## Flavobacterium johnsoniae Quinol:cytochrome C oxidoreductase (Fjoh_1639)

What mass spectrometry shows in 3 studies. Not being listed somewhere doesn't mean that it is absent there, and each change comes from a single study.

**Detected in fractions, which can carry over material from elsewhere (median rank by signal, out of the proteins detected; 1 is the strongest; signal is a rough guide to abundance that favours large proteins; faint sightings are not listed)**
• cultured cells, outer membrane — no. 50 of 1800 (1 study)
• cultured cells, membranes — no. 90 of 1700 (2 studies, 74 to 110)
• cultured cells, soluble fraction — no. 130 of 2400 (1 study)